# Proteome of brown adipose tissue mitochondria from cold-exposed mice (1 to 239 of 1196)

Mitochondria were isolated by differential centrifugation from interscapular brown fat of mice kept at 4 °C for 48 hours, and the animals were perfused with saline beforehand. The material pools control mice with mice lacking Pex16 in adipose tissue. Pex16 is needed to build peroxisomes, the organelles that make plasmalogen lipids. Brown fat mitochondria produce heat by burning fatty acids and dissipating the proton gradient through the uncoupling protein UCP1.

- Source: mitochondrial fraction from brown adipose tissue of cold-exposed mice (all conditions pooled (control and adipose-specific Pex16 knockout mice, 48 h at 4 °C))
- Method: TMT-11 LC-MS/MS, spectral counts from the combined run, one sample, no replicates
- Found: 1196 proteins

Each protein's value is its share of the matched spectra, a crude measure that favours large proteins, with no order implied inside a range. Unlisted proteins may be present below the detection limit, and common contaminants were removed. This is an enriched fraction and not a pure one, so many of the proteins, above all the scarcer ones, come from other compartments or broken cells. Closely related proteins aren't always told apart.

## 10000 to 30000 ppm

| Symbol | Accession | Name |
| --- | --- | --- |
| Acaa2 | Q8BWT1 | 3-ketoacyl-CoA thiolase, mitochondrial |
| Acadvl | P50544 | Very long-chain specific acyl-CoA dehydrogenase, mitochondrial |
| Aco2 | Q99KI0 | Aconitate hydratase, mitochondrial |
| Gpd2 | Q64521 | Glycerol-3-phosphate dehydrogenase, mitochondrial |
| Hadha | Q8BMS1 | Trifunctional enzyme subunit alpha, mitochondrial |
| Ogdh | Q60597 | 2-oxoglutarate dehydrogenase complex component E1 |

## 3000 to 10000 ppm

| Gene | Accession | Name |
| --- | --- | --- |
| Acaca | Q5SWU9 | Acetyl-CoA carboxylase 1 |
| Acadl | P51174 | Long-chain specific acyl-CoA dehydrogenase, mitochondrial |
| Acadm | P45952 | Medium-chain specific acyl-CoA dehydrogenase, mitochondrial |
| Acads | Q07417 | Short-chain specific acyl-CoA dehydrogenase, mitochondrial |
| Acat1 | Q8QZT1 | Acetyl-CoA acetyltransferase, mitochondrial |
| Acly | Q91V92 | ATP-citrate synthase |
| Acsl1 | P41216 | Long-chain-fatty-acid--CoA ligase 1 |
| Aifm1 | Q9Z0X1 | Apoptosis-inducing factor 1, mitochondrial |
| Aldh2 | P47738 | Aldehyde dehydrogenase, mitochondrial |
| Aldh6a1 | Q9EQ20 | Methylmalonate-semialdehyde/malonate-semialdehyde dehydrogenase [acylating], mitochondrial |
| Atp5f1a | Q03265 | ATP synthase F(1) complex subunit alpha, mitochondrial |
| Atp5f1b | P56480 | ATP synthase F(1) complex catalytic subunit beta, mitochondrial |
| Ces1d | Q8VCT4 | Carboxylesterase 1D |
| Cpt1b | Q924X2 | Carnitine O-palmitoyltransferase 1, muscle isoform |
| Cpt2 | P52825 | Carnitine O-palmitoyltransferase 2, mitochondrial |
| Crat | P47934 | Carnitine O-acetyltransferase |
| Cs | Q9CZU6 | Citrate synthase, mitochondrial |
| Dbt | P53395 | Lipoamide acyltransferase component of branched-chain alpha-keto acid dehydrogenase complex, mitochondrial |
| Decr1 | Q9CQ62 | 2,4-dienoyl-CoA reductase [(3E)-enoyl-CoA-producing], mitochondrial |
| Dlat | Q8BMF4 | Dihydrolipoyllysine-residue acetyltransferase component of pyruvate dehydrogenase complex, mitochondrial |
| Dld | O08749 | Dihydrolipoyl dehydrogenase, mitochondrial |
| Ehd2 | Q8BH64 | EH domain-containing protein 2 |
| Etfa | Q99LC5 | Electron transfer flavoprotein subunit alpha, mitochondrial |
| Etfb | Q9DCW4 | Electron transfer flavoprotein subunit beta |
| Etfdh | Q921G7 | Electron transfer flavoprotein-ubiquinone oxidoreductase, mitochondrial |
| Fasn | P19096 | Fatty acid synthase |
| Fh | P97807 | Fumarate hydratase, mitochondrial |
| Gpd1 | P13707 | Glycerol-3-phosphate dehydrogenase [NAD(+)], cytoplasmic |
| Hadhb | Q99JY0 | Trifunctional enzyme subunit beta, mitochondrial |
| Hbb-b1 | P02088 | Hemoglobin subunit beta-1 |
| Hsdl2 | Q2TPA8 | Hydroxysteroid dehydrogenase-like protein 2 |
| Hspa5 | P20029 | Endoplasmic reticulum chaperone BiP |
| Hspa9 | P38647 | Stress-70 protein, mitochondrial |
| Hspd1 | P63038 | 60 kDa heat shock protein, mitochondrial |
| Idh2 | P54071 | Isocitrate dehydrogenase [NADP], mitochondrial |
| Idh3a | Q9D6R2 | Isocitrate dehydrogenase [NAD] subunit alpha, mitochondrial |
| Idh3g | P70404 | Isocitrate dehydrogenase [NAD] subunit gamma 1, mitochondrial |
| Immt | Q8CAQ8 | MICOS complex subunit Mic60 |
| Letm1 | Q9Z2I0 | Mitochondrial proton/calcium exchanger protein |
| Lrpprc | Q6PB66 | Leucine-rich PPR motif-containing protein, mitochondrial |
| Mccc1 | Q99MR8 | Methylcrotonoyl-CoA carboxylase subunit alpha, mitochondrial |
| Mccc2 | Q3ULD5 | Methylcrotonoyl-CoA carboxylase beta chain, mitochondrial |
| Mdh2 | P08249 | Malate dehydrogenase, mitochondrial |
| Mtco2 | P00405 | Cytochrome c oxidase subunit 2 |
| Ndufa10 | Q99LC3 | NADH dehydrogenase [ubiquinone] 1 alpha subcomplex subunit 10, mitochondrial |
| Ndufa9 | Q9DC69 | NADH dehydrogenase [ubiquinone] 1 alpha subcomplex subunit 9, mitochondrial |
| Ndufs1 | Q91VD9 | NADH-ubiquinone oxidoreductase 75 kDa subunit, mitochondrial |
| Ndufs2 | Q91WD5 | NADH dehydrogenase [ubiquinone] iron-sulfur protein 2, mitochondrial |
| Pc | Q05920 | Pyruvate carboxylase, mitochondrial |
| Pcca | Q91ZA3 | Propionyl-CoA carboxylase alpha chain, mitochondrial |
| Pccb | Q99MN9 | Propionyl-CoA carboxylase beta chain, mitochondrial |
| Pdha1 | P35486 | Pyruvate dehydrogenase E1 component subunit alpha, somatic form, mitochondrial |
| Pdhb | Q9D051 | Pyruvate dehydrogenase E1 component subunit beta, mitochondrial |
| Pkm | P52480 | Pyruvate kinase PKM |
| Sdha | Q8K2B3 | Succinate dehydrogenase [ubiquinone] flavoprotein subunit, mitochondrial |
| Sdhb | Q9CQA3 | Succinate dehydrogenase [ubiquinone] iron-sulfur subunit, mitochondrial |
| Sptan1 | P16546 | Spectrin alpha chain, non-erythrocytic 1 |
| Sptbn1 | Q62261 | Spectrin beta chain, non-erythrocytic 1 |
| Sucla2 | Q9Z2I9 | Succinate--CoA ligase [ADP-forming] subunit beta, mitochondrial |
| Ucp1 | P12242 | Mitochondrial brown fat uncoupling protein 1 |
| Uqcrc1 | Q9CZ13 | Cytochrome b-c1 complex subunit 1, mitochondrial |
| Uqcrc2 | Q9DB77 | Cytochrome b-c1 complex subunit 2, mitochondrial |
| Vwa8 | Q8CC88 | von Willebrand factor A domain-containing protein 8 |

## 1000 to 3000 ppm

| Gene | Accession | Description |
| --- | --- | --- |
| Acaa1a | Q921H8 | 3-ketoacyl-CoA thiolase A, peroxisomal |
| Acad10 | Q8K370 | Acyl-CoA dehydrogenase family member 10 |
| Acad11 | Q80XL6 | Acyl-CoA dehydrogenase family member 11 |
| Acad8 | Q9D7B6 | Isobutyryl-CoA dehydrogenase, mitochondrial |
| Acad9 | Q8JZN5 | Complex I assembly factor ACAD9, mitochondrial |
| Acot11 | Q8VHQ9 | Acyl-coenzyme A thioesterase 11 |
| Acot2 | Q9QYR9 | Acyl-coenzyme A thioesterase 2, mitochondrial |
| Acox1 | Q9R0H0 | Peroxisomal acyl-coenzyme A oxidase 1 |
| Acsf2 | Q8VCW8 | Medium-chain acyl-CoA ligase ACSF2, mitochondrial |
| Acsl5 | Q8JZR0 | Long-chain-fatty-acid--CoA ligase 5 |
| Acss1 | Q99NB1 | Acetyl-coenzyme A synthetase 2-like, mitochondrial |
| Acss3 | Q14DH7 | Acyl-CoA synthetase short-chain family member 3, mitochondrial |
| Actb | P60710 | Actin, cytoplasmic 1 |
| Adhfe1 | Q8R0N6 | Hydroxyacid-oxoacid transhydrogenase, mitochondrial |
| Afg3l2 | Q8JZQ2 | Mitochondrial inner membrane m-AAA protease component AFG3L2 |
| Agpat2 | Q8K3K7 | 1-acyl-sn-glycerol-3-phosphate acyltransferase beta |
| Ak3 | Q9WTP7 | GTP:AMP phosphotransferase AK3, mitochondrial |
| Aldh4a1 | Q8CHT0 | Delta-1-pyrroline-5-carboxylate dehydrogenase, mitochondrial |
| Aldoa | P05064 | Fructose-bisphosphate aldolase A |
| Anxa2 | P07356 | Annexin A2 |
| Anxa5 | P48036 | Annexin A5 |
| Anxa6 | P14824 | Annexin A6 |
| Aoc3 | O70423 | Amine oxidase [copper-containing] 3 |
| Apmap | Q9D7N9 | Adipocyte plasma membrane-associated protein |
| Apool | Q78IK4 | MICOS complex subunit Mic27 |
| Atad3a | Q925I1 | ATPase family AAA domain-containing protein 3A |
| Atp1a2 | Q6PIE5 | Sodium/potassium-transporting ATPase subunit alpha-2 |
| Atp2a2 | O55143 | Sarcoplasmic/endoplasmic reticulum calcium ATPase 2 |
| Atp5f1c | Q91VR2 | ATP synthase F(1) complex subunit gamma, mitochondrial |
| Atp5po | Q9DB20 | ATP synthase peripheral stalk subunit OSCP, mitochondrial |
| Bcat2 | O35855 | Branched-chain-amino-acid aminotransferase, mitochondrial |
| Bckdha | P50136 | 2-oxoisovalerate dehydrogenase subunit alpha, mitochondrial |
| Bckdhb | Q6P3A8 | 2-oxoisovalerate dehydrogenase subunit beta, mitochondrial |
| Bcl2l13 | P59017 | Bcl-2-like protein 13 |
| Ca3 | P16015 | Carbonic anhydrase 3 |
| Calr | P14211 | Calreticulin |
| Canx | P35564 | Calnexin |
| Cat | P24270 | Catalase |
| Cavin1 | O54724 | Caveolae-associated protein 1 |
| Cd36 | Q08857 | Platelet glycoprotein 4 |
| Chchd3 | Q9CRB9 | MICOS complex subunit Mic19 |
| Cisd1 | Q91WS0 | CDGSH iron-sulfur domain-containing protein 1 |
| Clybl | Q8R4N0 | Citramalyl-CoA lyase, mitochondrial |
| Coq8a | Q60936 | Atypical kinase COQ8A, mitochondrial |
| Coq9 | Q8K1Z0 | Ubiquinone biosynthesis protein COQ9, mitochondrial |
| Cox4i1 | P19783 | Cytochrome c oxidase subunit 4 isoform 1, mitochondrial |
| Cox5a | P12787 | Cytochrome c oxidase subunit 5A, mitochondrial |
| Cox5b | P19536 | Cytochrome c oxidase subunit 5B, mitochondrial |
| Cox6b1 | P56391 | Cytochrome c oxidase subunit 6B1 |
| Cox7a2 | P48771 | Cytochrome c oxidase subunit 7A2, mitochondrial |
| Ctsb | P10605 | Cathepsin B |
| Ctsd | P18242 | Cathepsin D |
| Cyc1 | Q9D0M3 | Cytochrome c1, heme protein, mitochondrial |
| Cycs | P62897 | Cytochrome c, somatic |
| Dhrs4 | Q99LB2 | Dehydrogenase/reductase SDR family member 4 |
| Dlst | Q9D2G2 | Dihydrolipoyllysine-residue succinyltransferase component of 2-oxoglutarate dehydrogenase complex, mitochondrial |
| Dnaja3 | Q99M87 | DnaJ homolog subfamily A member 3, mitochondrial |
| Ech1 | O35459 | Delta(3,5)-Delta(2,4)-dienoyl-CoA isomerase, mitochondrial |
| Echs1 | Q8BH95 | Enoyl-CoA hydratase, mitochondrial |
| Eci1 | P42125 | Enoyl-CoA delta isomerase 1, mitochondrial |
| Eci2 | Q9WUR2 | Enoyl-CoA delta isomerase 2 |
| Eef1a1 | P10126 | Elongation factor 1-alpha 1 |
| Eef2 | P58252 | Elongation factor 2 |
| Ehd1 | Q9WVK4 | EH domain-containing protein 1 |
| Eno1 | P17182 | Alpha-enolase |
| Ephx2 | P34914 | Bifunctional epoxide hydrolase 2 |
| Fabp4 | P04117 | Fatty acid-binding protein, adipocyte |
| Gapdh | P16858 | Glyceraldehyde-3-phosphate dehydrogenase |
| Gatd3 | Q9D172 | Glutamine amidotransferase-like class 1 domain-containing protein 3, mitochondrial |
| Gfm1 | Q8K0D5 | Elongation factor G, mitochondrial |
| Glud1 | P26443 | Glutamate dehydrogenase 1, mitochondrial |
| Glul | P15105 | Glutamine synthetase |
| Gpam | Q61586 | Glycerol-3-phosphate acyltransferase 1, mitochondrial |
| Gpx4 | O70325 | Phospholipid hydroperoxide glutathione peroxidase GPX4 |
| Grpel1 | Q99LP6 | GrpE protein homolog 1, mitochondrial |
| Gstk1 | Q9DCM2 | Glutathione S-transferase kappa 1 |
| H2bc7/H2bc3/H2bc12/… | P10853 | Histone H2B type 1-F/J/L |
| Hadh | Q61425 | Hydroxyacyl-coenzyme A dehydrogenase, mitochondrial |
| Hba | P01942 | Hemoglobin subunit alpha |
| Hibadh | Q99L13 | 3-hydroxyisobutyrate dehydrogenase, mitochondrial |
| Hibch | Q8QZS1 | 3-hydroxyisobutyryl-CoA hydrolase, mitochondrial |
| Hsd17b12 | O70503 | Very-long-chain 3-oxoacyl-CoA reductase |
| Hsd17b4 | P51660 | Peroxisomal multifunctional enzyme type 2 |
| Hsp90b1 | P08113 | Endoplasmin |
| Hspa8 | P63017 | Heat shock cognate 71 kDa protein |
| Iars2 | Q8BIJ6 | Isoleucine--tRNA ligase, mitochondrial |
| Isoc2a | P85094 | Isochorismatase domain-containing protein 2A |
| Ivd | Q9JHI5 | Isovaleryl-CoA dehydrogenase, mitochondrial |
| Kyat3 | Q71RI9 | Kynurenine--oxoglutarate transaminase 3 |
| Lap3 | Q9CPY7 | Cytosol aminopeptidase |
| Ldha | P06151 | L-lactate dehydrogenase A chain |
| Letmd1 | Q924L1 | LETM1 domain-containing protein 1 |
| Lipe | P54310 | Hormone-sensitive lipase |
| Lonp1 | Q8CGK3 | Lon protease homolog, mitochondrial |
| Maob | Q8BW75 | Amine oxidase [flavin-containing] B |
| Mecr | Q9DCS3 | Enoyl-[acyl-carrier-protein] reductase, mitochondrial |
| Mgll | O35678 | Monoglyceride lipase |
| Mlycd | Q99J39 | Malonyl-CoA decarboxylase, mitochondrial |
| Mmut | P16332 | Methylmalonyl-CoA mutase, mitochondrial |
| Mpc2 | Q9D023 | Mitochondrial pyruvate carrier 2 |
| Msn | P26041 | Moesin |
| Mtarc2 | Q922Q1 | Mitochondrial amidoxime reducing component 2 |
| Mtch2 | Q791V5 | Mitochondrial carrier homolog 2 |
| Myh9 | Q8VDD5 | Myosin-9 |
| Myo1c | Q9WTI7 | Unconventional myosin-Ic |
| Ndufa12 | Q7TMF3 | NADH dehydrogenase [ubiquinone] 1 alpha subcomplex subunit 12 |
| Ndufa13 | Q9ERS2 | NADH dehydrogenase [ubiquinone] 1 alpha subcomplex subunit 13 |
| Ndufa4 | Q62425 | Cytochrome c oxidase subunit NDUFA4 |
| Ndufa6 | Q9CQZ5 | NADH dehydrogenase [ubiquinone] 1 alpha subcomplex subunit 6 |
| Ndufa7 | Q9Z1P6 | NADH dehydrogenase [ubiquinone] 1 alpha subcomplex subunit 7 |
| Ndufa8 | Q9DCJ5 | NADH dehydrogenase [ubiquinone] 1 alpha subcomplex subunit 8 |
| Ndufab1 | Q9CR21 | Acyl carrier protein, mitochondrial |
| Ndufb10 | Q9DCS9 | NADH dehydrogenase [ubiquinone] 1 beta subcomplex subunit 10 |
| Ndufb11 | O09111 | NADH dehydrogenase [ubiquinone] 1 beta subcomplex subunit 11, mitochondrial |
| Ndufb6 | Q3UIU2 | NADH dehydrogenase [ubiquinone] 1 beta subcomplex subunit 6 |
| Ndufb7 | Q9CR61 | NADH dehydrogenase [ubiquinone] 1 beta subcomplex subunit 7 |
| Ndufc2 | Q9CQ54 | NADH dehydrogenase [ubiquinone] 1 subunit C2 |
| Ndufs3 | Q9DCT2 | NADH dehydrogenase [ubiquinone] iron-sulfur protein 3, mitochondrial |
| Ndufs4 | Q9CXZ1 | NADH dehydrogenase [ubiquinone] iron-sulfur protein 4, mitochondrial |
| Ndufs8 | Q8K3J1 | NADH dehydrogenase [ubiquinone] iron-sulfur protein 8, mitochondrial |
| Ndufv1 | Q91YT0 | NADH dehydrogenase [ubiquinone] flavoprotein 1, mitochondrial |
| Ndufv2 | Q9D6J6 | NADH dehydrogenase [ubiquinone] flavoprotein 2, mitochondrial |
| Opa1 | P58281 | Dynamin-like GTPase OPA1, mitochondrial |
| Pdhx | Q8BKZ9 | Pyruvate dehydrogenase protein X component, mitochondrial |
| Pdia3 | P27773 | Protein disulfide-isomerase A3 |
| Phb1 | P67778 | Prohibitin 1 |
| Phb2 | O35129 | Prohibitin-2 |
| Plin1 | Q8CGN5 | Perilipin-1 |
| Por | P37040 | NADPH--cytochrome P450 reductase |
| Prdx3 | P20108 | Thioredoxin-dependent peroxide reductase, mitochondrial |
| Prdx5 | P99029 | Peroxiredoxin-5, mitochondrial |
| Psap | Q61207 | Prosaposin |
| Ptges2 | Q8BWM0 | Prostaglandin E synthase 2 |
| Rab7a | P51150 | Ras-related protein Rab-7a |
| Rmdn3 | Q3UJU9 | Regulator of microtubule dynamics protein 3 |
| Rpn1 | Q91YQ5 | Dolichyl-diphosphooligosaccharide--protein glycosyltransferase subunit 1 |
| Samm50 | Q8BGH2 | Sorting and assembly machinery component 50 homolog |
| Scp2 | P32020 | Sterol carrier protein 2 |
| Serpinh1 | P19324 | Serpin H1 |
| Sfxn1 | Q99JR1 | Sideroflexin-1 |
| Slc25a1 | Q8JZU2 | Tricarboxylate transport protein, mitochondrial |
| Slc25a11 | Q9CR62 | Mitochondrial 2-oxoglutarate/malate carrier protein |
| Slc25a20 | Q9Z2Z6 | Mitochondrial carnitine/acylcarnitine carrier protein |
| Slc25a3 | Q8VEM8 | Solute carrier family 25 member 3 |
| Slc25a35 | Q5SWT3 | Solute carrier family 25 member 35 |
| Slc25a4 | P48962 | ADP/ATP translocase 1 |
| Slc25a42 | Q8R0Y8 | Mitochondrial coenzyme A transporter SLC25A42 |
| Slc25a5 | P51881 | ADP/ATP translocase 2 |
| Slc27a2 | O35488 | Long-chain fatty acid transport protein 2 |
| Slc4a1 | P04919 | Band 3 anion transport protein |
| Sod2 | P09671 | Superoxide dismutase [Mn], mitochondrial |
| Stoml2 | Q99JB2 | Stomatin-like protein 2, mitochondrial |
| Suclg1 | Q9WUM5 | Succinate--CoA ligase [ADP/GDP-forming] subunit alpha, mitochondrial |
| Suclg2 | Q9Z2I8 | Succinate--CoA ligase [GDP-forming] subunit beta, mitochondrial |
| Timm44 | O35857 | Mitochondrial import inner membrane translocase subunit TIM44 |
| Tkt | P40142 | Transketolase |
| Tln1 | P26039 | Talin-1 |
| Trap1 | Q9CQN1 | Heat shock protein 75 kDa, mitochondrial |
| Tuba1b | P05213 | Tubulin alpha-1B chain |
| Tubb4b | P68372 | Tubulin beta-4B chain |
| Tufm | Q8BFR5 | Elongation factor Tu, mitochondrial |
| Uqcrfs1 | Q9CR68 | Cytochrome b-c1 complex subunit Rieske, mitochondrial |
| Uqcrq | Q9CQ69 | Cytochrome b-c1 complex subunit 8 |
| Vcl | Q64727 | Vinculin |
| Vcp | Q01853 | Transitional endoplasmic reticulum ATPase |
| Vdac1 | Q60932 | Non-selective voltage-gated ion channel VDAC1 |
| Vdac2 | Q60930 | Non-selective voltage-gated ion channel VDAC2 |
| Vdac3 | Q60931 | Non-selective voltage-gated ion channel VDAC3 |
| Vim | P20152 | Vimentin |
| Ywhag | P61982 | 14-3-3 protein gamma |

Citric acid cycle enzymes (aconitase, 2-oxoglutarate dehydrogenase) and fatty acid beta-oxidation enzymes (trifunctional enzyme subunits, Acadvl, Acaa2) lead the ranking. Ucp1 and Gpd2 sit close behind, and the muscle isoform of Cpt1 is also abundant, which fits thermogenic brown fat. This is a crude centrifugation pellet, so cytosolic and cytoskeletal proteins such as fatty acid synthase, ATP-citrate synthase and spectrins also rank high.